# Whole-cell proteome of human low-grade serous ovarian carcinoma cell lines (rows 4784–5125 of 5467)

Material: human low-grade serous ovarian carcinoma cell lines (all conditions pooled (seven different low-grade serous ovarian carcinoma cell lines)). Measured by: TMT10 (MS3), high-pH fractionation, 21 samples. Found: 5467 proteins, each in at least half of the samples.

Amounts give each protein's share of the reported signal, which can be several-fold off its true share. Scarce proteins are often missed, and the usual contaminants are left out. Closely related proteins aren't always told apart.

LIG4 (DNA ligase 4): 3.6 ppm; EMC6 (ER membrane protein complex subunit 6): 3.5 ppm; P4HTM (Transmembrane prolyl 4-hydroxylase): 3.5 ppm; MED17 (Mediator of RNA polymerase II transcription subunit 17): 3.5 ppm; YBX2 (Y-box-binding protein 2): 3.5 ppm, detected in 14 of 21; ZMIZ2 (Zinc finger MIZ domain-containing protein 2): 3.5 ppm, detected in 14 of 21; PRPF40B (Pre-mRNA-processing factor 40 homolog B): 3.5 ppm, detected in 14 of 21; BCKDK (Branched-chain alpha-ketoacid dehydrogenase kinase): 3.5 ppm; BCS1L (Mitochondrial chaperone BCS1): 3.5 ppm, detected in 14 of 21.
TMEM209 (Transmembrane protein 209): 3.5 ppm; ARL6IP4 (ADP-ribosylation factor-like protein 6-interacting protein 4): 3.5 ppm; LSM14B (Protein LSM14 homolog B): 3.5 ppm; MINPP1 (Multiple inositol polyphosphate phosphatase 1): 3.5 ppm; TBCEL (Tubulin-specific chaperone cofactor E-like protein): 3.5 ppm; RPUSD2 (Pseudouridylate synthase RPUSD2): 3.5 ppm; DHX38 (Pre-mRNA-splicing factor ATP-dependent RNA helicase PRP16): 3.5 ppm, detected in 14 of 21; ARAF (Serine/threonine-protein kinase A-Raf): 3.5 ppm, detected in 14 of 21; MYADM (Myeloid-associated differentiation marker): 3.5 ppm.
GON7 (EKC/KEOPS complex subunit GON7): 3.5 ppm; BACH1 (Transcription regulator protein BACH1): 3.5 ppm, detected in 14 of 21; CNOT7 (CCR4-NOT transcription complex subunit 7): 3.5 ppm; STRN4 (Striatin-4): 3.5 ppm, detected in 14 of 21; EAPP (E2F-associated phosphoprotein): 3.5 ppm, detected in 14 of 21; CLTCL1 (Clathrin heavy chain 2): 3.4 ppm, detected in 14 of 21; NUDT3 (Diphosphoinositol polyphosphate phosphohydrolase 1): 3.4 ppm; C16orf87 (UPF0547 protein C16orf87): 3.4 ppm; MOCS3 (Adenylyltransferase and sulfurtransferase MOCS3): 3.4 ppm.
PHC3 (Polyhomeotic-like protein 3): 3.4 ppm; EPN3 (Epsin-3): 3.4 ppm; LRWD1 (Leucine-rich repeat and WD repeat-containing protein 1): 3.4 ppm; MAP3K4 (Mitogen-activated protein kinase kinase kinase 4): 3.4 ppm, detected in 14 of 21; SETD7 (Histone-lysine N-methyltransferase SETD7): 3.4 ppm; CMC4 (Cx9C motif-containing protein 4): 3.4 ppm, detected in 14 of 21; PPP4R3B (Serine/threonine-protein phosphatase 4 regulatory subunit 3B): 3.4 ppm; BCKDHB (2-oxoisovalerate dehydrogenase subunit beta, mitochondrial): 3.4 ppm; DIAPH3 (Protein diaphanous homolog 3): 3.4 ppm, detected in 17 of 21.
KMT2A (Histone-lysine N-methyltransferase 2A): 3.4 ppm; CDH2 (Cadherin-2): 3.4 ppm; ZNF451 (E3 SUMO-protein ligase ZNF451): 3.4 ppm, detected in 14 of 21; ATRN (Attractin): 3.3 ppm; CDK13 (Cyclin-dependent kinase 13): 3.3 ppm; ZNF460 (Zinc finger protein 460): 3.3 ppm; RBX1 (E3 ubiquitin-protein ligase RBX1): 3.3 ppm; FAM114A2 (Protein FAM114A2): 3.3 ppm; LY75 (Lymphocyte antigen 75): 3.3 ppm, detected in 18 of 21.
SUSD2 (Sushi domain-containing protein 2): 3.3 ppm; TDRKH (Tudor and KH domain-containing protein): 3.3 ppm; GFER (FAD-linked sulfhydryl oxidase ALR): 3.3 ppm, detected in 14 of 21; ETFRF1 (Electron transfer flavoprotein regulatory factor 1): 3.3 ppm; AAGAB (Alpha- and gamma-adaptin-binding protein p34): 3.3 ppm, detected in 14 of 21; PADI1 (Protein-arginine deiminase type-1): 3.3 ppm; CLK3 (Dual specificity protein kinase CLK3): 3.3 ppm; UBQLN2 (Ubiquilin-2): 3.3 ppm; IBA57 (Iron-sulfur cluster assembly factor IBA57, mitochondrial): 3.3 ppm.
PHF10 (PHD finger protein 10): 3.3 ppm; UNK (RING finger protein unkempt homolog): 3.3 ppm, detected in 14 of 21; C1orf50 (Uncharacterized protein C1orf50): 3.3 ppm; TAF9 (Transcription initiation factor TFIID subunit 9): 3.3 ppm; SMAD2 (Mothers against decapentaplegic homolog 2): 3.3 ppm; ARFRP1 (ADP-ribosylation factor-related protein 1): 3.3 ppm; DAGLB (Diacylglycerol lipase-beta): 3.2 ppm, detected in 14 of 21; CAP2 (Adenylyl cyclase-associated protein 2): 3.2 ppm; SNX15 (Sorting nexin-15): 3.2 ppm, detected in 14 of 21.
MRFAP1 (MORF4 family-associated protein 1): 3.2 ppm; RIMOC1 (RAB7A-interacting MON1-CCZ1 complex subunit 1): 3.2 ppm; KANK1 (KN motif and ankyrin repeat domain-containing protein 1): 3.2 ppm; TMEM185B (Transmembrane protein 185B): 3.2 ppm, detected in 14 of 21; ELP1 (Elongator complex protein 1): 3.2 ppm; CTNNBIP1 (Beta-catenin-interacting protein 1): 3.2 ppm; TLK1 (Serine/threonine-protein kinase tousled-like 1): 3.2 ppm; TAF4 (Transcription initiation factor TFIID subunit 4): 3.2 ppm; LTBP3 (Latent-transforming growth factor beta-binding protein 3): 3.2 ppm.
SH3BP1 (SH3 domain-binding protein 1): 3.2 ppm; DCP1B (mRNA-decapping enzyme 1B): 3.2 ppm; DDHD2 (Triacylglycerol hydrolase DDHD2): 3.2 ppm; CHAF1A (Chromatin assembly factor 1 subunit A): 3.2 ppm, detected in 14 of 21; SCRN2 (Secernin-2): 3.2 ppm; ZFP62 (Zinc finger protein 62 homolog): 3.1 ppm, detected in 14 of 21; NCK2 (Cytoplasmic protein NCK2): 3.1 ppm; MED8 (Mediator of RNA polymerase II transcription subunit 8): 3.1 ppm; UBP1 (Upstream-binding protein 1): 3.1 ppm, detected in 14 of 21.
MADD (MAP kinase-activating death domain protein): 3.1 ppm, detected in 14 of 21; HNRNPCL1 (Heterogeneous nuclear ribonucleoprotein C-like 1): 3.1 ppm; CHD8 (Chromodomain-helicase-DNA-binding protein 8): 3.1 ppm; PARG (Poly(ADP-ribose) glycohydrolase): 3.1 ppm; IRF9 (Interferon regulatory factor 9): 3.1 ppm, detected in 14 of 21; MEF2D (Myocyte-specific enhancer factor 2D): 3.1 ppm; RNF167 (E3 ubiquitin-protein ligase RNF167): 3.1 ppm, detected in 14 of 21; NDUFAF1 (Complex I intermediate-associated protein 30, mitochondrial): 3.1 ppm, detected in 14 of 21; ITGA5 (Integrin alpha-5): 3.1 ppm.
AVEN (Cell death regulator Aven): 3.1 ppm; MRTFB (Myocardin-related transcription factor B): 3.1 ppm; STK38 (Serine/threonine-protein kinase 38): 3.1 ppm; DDX31 (ATP-dependent DNA helicase DDX31): 3.1 ppm; CRBN (Protein cereblon): 3.1 ppm; PNPLA2 (Patatin-like phospholipase domain-containing protein 2): 3.1 ppm; ATP4A (Potassium-transporting ATPase alpha chain 1): 3.1 ppm, detected in 14 of 21; AGO1 (Protein argonaute-1): 3.1 ppm; COQ9 (Ubiquinone biosynthesis protein COQ9, mitochondrial): 3.1 ppm.
SOWAHB (Ankyrin repeat domain-containing protein SOWAHB): 3.1 ppm; ARHGEF5 (Rho guanine nucleotide exchange factor 5): 3.1 ppm; ZFYVE26 (Zinc finger FYVE domain-containing protein 26): 3.1 ppm; ZFYVE1 (Zinc finger FYVE domain-containing protein 1): 3 ppm, detected in 14 of 21; FBP1 (Fructose-1,6-bisphosphatase 1): 3 ppm; NEDD4 (E3 ubiquitin-protein ligase NEDD4): 3 ppm; VAMP3 (Vesicle-associated membrane protein 3): 3 ppm; RSPRY1 (RING finger and SPRY domain-containing protein 1): 3 ppm; CMTR1 (Cap-specific mRNA (nucleoside-2'-O-)-methyltransferase 1): 3 ppm, detected in 14 of 21.
CALB1 (Calbindin): 3 ppm; ARMC9 (LisH domain-containing protein ARMC9): 3 ppm, detected in 14 of 21; H2BC26 (Histone H2B type 3-B): 3 ppm, detected in 14 of 21; SELENOH (Selenoprotein H): 3 ppm; CNNM3 (Metal transporter CNNM3): 3 ppm, detected in 14 of 21; CERS2 (Ceramide synthase 2): 3 ppm, detected in 14 of 21; ECHDC3 (Enoyl-CoA hydratase domain-containing protein 3, mitochondrial): 3 ppm; ITPR2 (Inositol 1,4,5-trisphosphate-gated calcium channel ITPR2): 3 ppm; NSRP1 (Nuclear speckle splicing regulatory protein 1): 3 ppm.
NRF1 (Nuclear respiratory factor 1): 3 ppm; FMC1 (Protein FMC1 homolog): 3 ppm; UBE2L6 (Ubiquitin/ISG15-conjugating enzyme E2 L6): 3 ppm; TCHH (Trichohyalin): 2.9 ppm, detected in 14 of 21; RPUSD4 (Pseudouridylate synthase RPUSD4, mitochondrial): 2.9 ppm; PTPRE (Receptor-type tyrosine-protein phosphatase epsilon): 2.9 ppm; PROCR (Endothelial protein C receptor): 2.9 ppm; ABT1 (Activator of basal transcription 1): 2.9 ppm; ORC3 (Origin recognition complex subunit 3): 2.9 ppm.
TMC4 (Voltage-gated chloride channel TMC4): 2.9 ppm; WWTR1 (WW domain-containing transcription regulator protein 1): 2.9 ppm; NHLRC3 (NHL repeat-containing protein 3): 2.9 ppm; TRAF6 (TNF receptor-associated factor 6): 2.9 ppm; SPDL1 (Protein Spindly): 2.9 ppm, detected in 14 of 21; NGLY1 (Peptide-N(4)-(N-acetyl-beta-glucosaminyl)asparagine amidase): 2.9 ppm; GET4 (Golgi to ER traffic protein 4 homolog): 2.9 ppm; SLC8A1 (Sodium/calcium exchanger 1): 2.9 ppm, detected in 14 of 21; P3H3 (Prolyl 3-hydroxylase 3): 2.9 ppm.
NBEAL1 (Neurobeachin-like protein 1): 2.9 ppm, detected in 14 of 21; DTNA (Dystrobrevin alpha): 2.9 ppm; CIT (Citron Rho-interacting kinase): 2.9 ppm; MAEA (E3 ubiquitin-protein transferase MAEA): 2.9 ppm; TLK2 (Serine/threonine-protein kinase tousled-like 2): 2.9 ppm, detected in 14 of 21; SLC2A1 (Solute carrier family 2, facilitated glucose transporter member 1): 2.9 ppm; UNC13A (Protein unc-13 homolog A): 2.9 ppm, detected in 14 of 21; NUP160 (Nuclear pore complex protein Nup160): 2.9 ppm; ABI2 (Abl interactor 2): 2.9 ppm.
STAG1 (Cohesin subunit SA-1): 2.9 ppm; POLR3B (DNA-directed RNA polymerase III subunit RPC2): 2.8 ppm; PCLAF (PCNA-associated factor): 2.8 ppm, detected in 14 of 21; PMS2 (Mismatch repair endonuclease PMS2): 2.8 ppm, detected in 14 of 21; GXYLT1 (Glucoside xylosyltransferase 1): 2.8 ppm; KIT (Mast/stem cell growth factor receptor Kit): 2.8 ppm, detected in 14 of 21; LARP6 (La-related protein 6): 2.8 ppm, detected in 14 of 21; SLU7 (Pre-mRNA-splicing factor SLU7): 2.8 ppm, detected in 14 of 21; ABCA7 (Phospholipid-transporting ATPase ABCA7): 2.8 ppm, detected in 14 of 21.
AAR2 (Protein AAR2 homolog): 2.8 ppm; MGA (MAX gene-associated protein): 2.8 ppm, detected in 14 of 21; TEX264 (Testis-expressed protein 264): 2.8 ppm; MTFR1 (Mitochondrial fission regulator 1): 2.8 ppm; TJAP1 (Tight junction-associated protein 1): 2.8 ppm; TRIM65 (E3 ubiquitin-protein ligase TRIM65): 2.8 ppm; FXN (Frataxin, mitochondrial): 2.8 ppm, detected in 14 of 21; CLASRP (CLK4-associating serine/arginine rich protein): 2.8 ppm, detected in 14 of 21; DNM3 (Dynamin-3): 2.8 ppm, detected in 14 of 21.
RPF1 (Ribosome production factor 1): 2.8 ppm; TFB1M (Dimethyladenosine transferase 1, mitochondrial): 2.7 ppm; CNOT4 (CCR4-NOT transcription complex subunit 4): 2.7 ppm, detected in 15 of 21; ZNF358 (Zinc finger protein 358): 2.7 ppm; CTSF (Cathepsin F): 2.7 ppm; MTO1 (5-taurinomethyluridine-[tRNA] synthase subunit MTO1, mitochondrial): 2.7 ppm, detected in 14 of 21; NOL4 (Nucleolar protein 4): 2.7 ppm, detected in 14 of 21; COX19 (Cytochrome c oxidase assembly protein COX19): 2.7 ppm, detected in 14 of 21; CPA4 (Carboxypeptidase A4): 2.7 ppm, detected in 14 of 21.
OARD1 (ADP-ribose glycohydrolase OARD1): 2.7 ppm, detected in 14 of 21; MYO5A (Unconventional myosin-Va): 2.7 ppm; BLOC1S6 (Biogenesis of lysosome-related organelles complex 1 subunit 6): 2.7 ppm; TBC1D2B (TBC1 domain family member 2B): 2.7 ppm; ARHGAP26 (Rho GTPase-activating protein 26): 2.7 ppm, detected in 14 of 21; WDR83 (WD repeat domain-containing protein 83): 2.7 ppm; HAUS4 (HAUS augmin-like complex subunit 4): 2.7 ppm; TSC22D3 (TSC22 domain family protein 3): 2.7 ppm, detected in 14 of 21; FKBP7 (Peptidyl-prolyl cis-trans isomerase FKBP7): 2.6 ppm, detected in 14 of 21.
RAB2B (Ras-related protein Rab-2B): 2.6 ppm; CD320 (CD320 antigen): 2.6 ppm; CEP131 (Centrosomal protein of 131 kDa): 2.6 ppm; MON2 (Protein MON2 homolog): 2.6 ppm; IQSEC1 (IQ motif and SEC7 domain-containing protein 1): 2.6 ppm; DMAP1 (DNA methyltransferase 1-associated protein 1): 2.6 ppm, detected in 14 of 21; REEP6 (Receptor expression-enhancing protein 6): 2.6 ppm; SLC25A16 (Solute carrier family 25 member 16): 2.6 ppm; BTBD8 (BTB/POZ domain-containing protein 8): 2.6 ppm.
UBA7 (Ubiquitin-like modifier-activating enzyme 7): 2.6 ppm, detected in 14 of 21; TFCP2 (Alpha-globin transcription factor CP2): 2.6 ppm; EEF2K (Eukaryotic elongation factor 2 kinase): 2.6 ppm, detected in 14 of 21; FOXK2 (Forkhead box protein K2): 2.6 ppm, detected in 17 of 21; RIPOR1 (Rho family-interacting cell polarization regulator 1): 2.6 ppm; ATG4B (Cysteine protease ATG4B): 2.6 ppm; CBLL1 (E3 ubiquitin-protein ligase Hakai): 2.6 ppm; CADM1 (Cell adhesion molecule 1): 2.6 ppm; ABCC4 (ATP-binding cassette sub-family C member 4): 2.6 ppm.
BRCA2 (Breast cancer type 2 susceptibility protein): 2.5 ppm, detected in 18 of 21; CDC42SE2 (CDC42 small effector protein 2): 2.5 ppm; RALBP1 (RalA-binding protein 1): 2.5 ppm, detected in 14 of 21; ATG101 (Autophagy-related protein 101): 2.5 ppm, detected in 16 of 21; PDE1C (Dual specificity calcium/calmodulin-dependent 3',5'-cyclic nucleotide phosphodiesterase 1C): 2.5 ppm; NAT1 (Arylamine N-acetyltransferase 1): 2.5 ppm, detected in 14 of 21; PDF (Peptide deformylase, mitochondrial): 2.5 ppm; PLSCR1 (Phospholipid scramblase 1): 2.5 ppm; CTIF (CBP80/20-dependent translation initiation factor): 2.5 ppm.
LEO1 (RNA polymerase-associated protein LEO1): 2.5 ppm; GSE1 (Genetic suppressor element 1): 2.5 ppm; ZNF146 (Zinc finger protein OZF): 2.5 ppm; APC (Adenomatous polyposis coli protein): 2.5 ppm; SLC25A33 (Solute carrier family 25 member 33): 2.5 ppm, detected in 14 of 21; RAPGEF1 (Rap guanine nucleotide exchange factor 1): 2.5 ppm; PRKAG2 (5'-AMP-activated protein kinase subunit gamma-2): 2.5 ppm, detected in 14 of 21; EXOC6B (Exocyst complex component 6B): 2.5 ppm; ERGIC2 (Endoplasmic reticulum-Golgi intermediate compartment protein 2): 2.5 ppm, detected in 14 of 21.
VIRMA (Protein virilizer homolog): 2.4 ppm; TRIM5 (Tripartite motif-containing protein 5): 2.4 ppm, detected in 14 of 21; HROB (Homologous recombination OB-fold protein): 2.4 ppm, detected in 14 of 21; BORCS8 (BLOC-1-related complex subunit 8): 2.4 ppm, detected in 14 of 21; MYH3 (Myosin-3): 2.4 ppm, detected in 14 of 21; SRCAP (Helicase SRCAP): 2.4 ppm; CLP1 (Polyribonucleotide 5'-hydroxyl-kinase Clp1): 2.4 ppm, detected in 14 of 21; MIF4GD (MIF4G domain-containing protein): 2.4 ppm; CIAO1 (Probable cytosolic iron-sulfur protein assembly protein CIAO1): 2.4 ppm.
PMF1 (Polyamine-modulated factor 1): 2.4 ppm; GNAI1 (Guanine nucleotide-binding protein G(i) subunit alpha-1): 2.4 ppm; RAB27B (Ras-related protein Rab-27B): 2.4 ppm; ZC3H7A (Zinc finger CCCH domain-containing protein 7A): 2.4 ppm, detected in 14 of 21; IQSEC2 (IQ motif and SEC7 domain-containing protein 2): 2.4 ppm, detected in 14 of 21; CDCA8 (Borealin): 2.4 ppm; USP48 (Ubiquitin carboxyl-terminal hydrolase 48): 2.4 ppm, detected in 14 of 21; USP11 (Ubiquitin carboxyl-terminal hydrolase 11): 2.4 ppm, detected in 14 of 21; HSPA12A (Heat shock 70 kDa protein 12A): 2.4 ppm.
CDKN2A (Cyclin-dependent kinase inhibitor 2A): 2.4 ppm; GTPBP3 (5-taurinomethyluridine-[tRNA] synthase subunit GTPB3, mitochondrial): 2.4 ppm, detected in 14 of 21; PIP5K1C (Phosphatidylinositol 4-phosphate 5-kinase type-1 gamma): 2.4 ppm; MAST4 (Microtubule-associated serine/threonine-protein kinase 4): 2.4 ppm, detected in 18 of 21; RGS3 (Regulator of G-protein signaling 3): 2.4 ppm, detected in 14 of 21; HPDL (4-hydroxyphenylpyruvate dioxygenase-like protein): 2.3 ppm; ACTA2 (Actin, aortic smooth muscle): 2.3 ppm; PHKA1 (Phosphorylase b kinase regulatory subunit alpha, skeletal muscle isoform): 2.3 ppm, detected in 14 of 21; SNRNP27 (U4/U6.U5 small nuclear ribonucleoprotein 27 kDa protein): 2.3 ppm, detected in 14 of 21.
TOR1B (Torsin-1B): 2.3 ppm; EIF4ENIF1 (Eukaryotic translation initiation factor 4E transporter): 2.3 ppm; BSPRY (B box and SPRY domain-containing protein): 2.3 ppm, detected in 14 of 21; RELB (Transcription factor RelB): 2.3 ppm; NDUFAF8 (NADH dehydrogenase [ubiquinone] 1 alpha subcomplex assembly factor 8): 2.3 ppm, detected in 14 of 21; FAM177A1 (Protein FAM177A1): 2.3 ppm; PIK3AP1 (Phosphoinositide 3-kinase adapter protein 1): 2.3 ppm, detected in 14 of 21; CEP44 (Centrosomal protein of 44 kDa): 2.3 ppm; KIAA1143 (Uncharacterized protein KIAA1143): 2.3 ppm.
SFSWAP (Splicing factor, suppressor of white-apricot homolog): 2.3 ppm; FMO3 (Flavin-containing monooxygenase 3): 2.3 ppm; SNAPC4 (snRNA-activating protein complex subunit 4): 2.3 ppm; VLDLR (Very low-density lipoprotein receptor): 2.3 ppm, detected in 14 of 21; TBCK (TBC domain-containing protein kinase-like protein): 2.3 ppm; TNFRSF10C (Tumor necrosis factor receptor superfamily member 10C): 2.3 ppm, detected in 14 of 21; CLPTM1L (Lipid scramblase CLPTM1L): 2.3 ppm; SCFD2 (Sec1 family domain-containing protein 2): 2.2 ppm; MCRIP2 (MAPK regulated corepressor interacting protein 2): 2.2 ppm.
NCBP2AS2 (Protein NCBP2AS2): 2.2 ppm, detected in 14 of 21; SRSF8 (Serine/arginine-rich splicing factor 8): 2.2 ppm, detected in 14 of 21; SMAD1 (Mothers against decapentaplegic homolog 1): 2.2 ppm, detected in 14 of 21; ECT2 (Protein ECT2): 2.2 ppm; EZH2 (Histone-lysine N-methyltransferase EZH2): 2.2 ppm, detected in 14 of 21; ZNF462 (Zinc finger protein 462): 2.2 ppm, detected in 14 of 21; CNN1 (Calponin-1): 2.2 ppm; KAZN (Kazrin): 2.2 ppm, detected in 14 of 21; RNF220 (E3 ubiquitin-protein ligase RNF220): 2.2 ppm, detected in 14 of 21.
MPLKIP (M-phase-specific PLK1-interacting protein): 2.2 ppm, detected in 14 of 21; EDEM3 (ER degradation-enhancing alpha-mannosidase-like protein 3): 2.2 ppm; ELMO1 (Engulfment and cell motility protein 1): 2.2 ppm; GNPAT (Dihydroxyacetone phosphate acyltransferase): 2.2 ppm; MTMR1 (Phosphatidylinositol-3-phosphate phosphatase MTMR1): 2.2 ppm, detected in 14 of 21; RNF25 (E3 ubiquitin-protein ligase RNF25): 2.2 ppm; SAAL1 (Protein SAAL1): 2.2 ppm; FMNL1 (Formin-like protein 1): 2.1 ppm, detected in 14 of 21; ICA1 (Islet cell autoantigen 1): 2.1 ppm, detected in 14 of 21.
ARMCX3 (Armadillo repeat-containing X-linked protein 3): 2.1 ppm; POLE4 (DNA polymerase epsilon subunit 4): 2.1 ppm, detected in 14 of 21; STC2 (Stanniocalcin-2): 2.1 ppm; PDXP (Chronophin): 2.1 ppm; GID8 (Glucose-induced degradation protein 8 homolog): 2.1 ppm, detected in 14 of 21; EHMT1 (Histone-lysine N-methyltransferase EHMT1): 2.1 ppm; HS2ST1 (Heparan sulfate 2-O-sulfotransferase 1): 2.1 ppm, detected in 14 of 21; TNPO2 (Transportin-2): 2.1 ppm; GPR180 (Integral membrane protein GPR180): 2.1 ppm.
REL (Proto-oncogene c-Rel): 2.1 ppm, detected in 14 of 21; YRDC (Threonylcarbamoyl-AMP synthase): 2.1 ppm; PPP1R14A (Protein phosphatase 1 regulatory subunit 14A): 2.1 ppm; EIF4EBP2 (Eukaryotic translation initiation factor 4E-binding protein 2): 2.1 ppm; KDM6A (Lysine-specific demethylase 6A): 2.1 ppm, detected in 14 of 21; SCARB1 (Scavenger receptor class B member 1): 2.1 ppm, detected in 14 of 21; FARP2 (FERM, ARHGEF and pleckstrin domain-containing protein 2): 2.1 ppm, detected in 14 of 21; LTBR (Tumor necrosis factor receptor superfamily member 3): 2.1 ppm, detected in 14 of 21; KIFC3 (Kinesin-like protein KIFC3): 2.1 ppm.
CCDC88C (Protein Daple): 2.1 ppm, detected in 14 of 21; RAB17 (Ras-related protein Rab-17): 2.1 ppm, detected in 14 of 21; ZDBF2 (DBF4-type zinc finger-containing protein 2): 2.1 ppm, detected in 14 of 21; TTC19 (Tetratricopeptide repeat protein 19, mitochondrial): 2.1 ppm; ADGRG1 (Adhesion G-protein coupled receptor G1): 2.1 ppm, detected in 14 of 21; MLYCD (Malonyl-CoA decarboxylase, mitochondrial): 2.1 ppm, detected in 14 of 21; CELSR1 (Cadherin EGF LAG seven-pass G-type receptor 1): 2 ppm; CCDC97 (Coiled-coil domain-containing protein 97): 2 ppm; PTPN2 (Tyrosine-protein phosphatase non-receptor type 2): 2 ppm.
POLR3E (DNA-directed RNA polymerase III subunit RPC5): 2 ppm, detected in 14 of 21; DAG1 (Dystroglycan 1): 2 ppm; MINK1 (Misshapen-like kinase 1): 2 ppm; CDC42BPA (Serine/threonine-protein kinase MRCK alpha): 2 ppm, detected in 18 of 21; CCDC85B (Coiled-coil domain-containing protein 85B): 2 ppm, detected in 14 of 21; ANKRD24 (Ankyrin repeat domain-containing protein 24): 2 ppm, detected in 14 of 21; PRCP (Lysosomal Pro-X carboxypeptidase): 2 ppm, detected in 14 of 21; CARD11 (Caspase recruitment domain-containing protein 11): 2 ppm; ATXN1L (Ataxin-1-like): 2 ppm.
MSI1 (RNA-binding protein Musashi homolog 1): 2 ppm; USP13 (Ubiquitin carboxyl-terminal hydrolase 13): 2 ppm, detected in 14 of 21; SNX17 (Sorting nexin-17): 2 ppm, detected in 14 of 21; TBC1D4 (TBC1 domain family member 4): 2 ppm; ST7 (Suppressor of tumorigenicity 7 protein): 2 ppm, detected in 18 of 21; ELMOD2 (ELMO domain-containing protein 2): 2 ppm; GOLM1 (Golgi membrane protein 1): 2 ppm, detected in 14 of 21; LANCL2 (LanC-like protein 2): 2 ppm; RNF31 (E3 ubiquitin-protein ligase RNF31): 2 ppm.
USP53 (Ubiquitin carboxyl-terminal hydrolase 53): 1.9 ppm; EED (Polycomb protein EED): 1.9 ppm, detected in 14 of 21; TAPBPL (Tapasin-related protein): 1.9 ppm; ZCCHC3 (Zinc finger CCHC domain-containing protein 3): 1.9 ppm; CWC22 (Pre-mRNA-splicing factor CWC22 homolog): 1.9 ppm, detected in 14 of 21; EOGT (EGF domain-specific O-linked N-acetylglucosamine transferase): 1.9 ppm, detected in 14 of 21; NFIX (Nuclear factor 1 X-type): 1.9 ppm; TNFRSF11B (Tumor necrosis factor receptor superfamily member 11B): 1.9 ppm; PIAS1 (E3 SUMO-protein ligase PIAS1): 1.9 ppm, detected in 14 of 21.
KIFAP3 (Kinesin-associated protein 3): 1.9 ppm; PNPLA4 (Patatin-like phospholipase domain-containing protein 4): 1.9 ppm, detected in 14 of 21; SLC1A3 (Excitatory amino acid transporter 1): 1.9 ppm, detected in 17 of 21; TTF2 (Transcription termination factor 2): 1.9 ppm, detected in 14 of 21; ZNF362 (Zinc finger protein 362): 1.9 ppm, detected in 14 of 21; KIN (DNA/RNA-binding protein KIN17): 1.9 ppm; MRPS18C (Small ribosomal subunit protein bS18m): 1.9 ppm; NCOA2 (Nuclear receptor coactivator 2): 1.9 ppm; OBSCN (Obscurin): 1.9 ppm.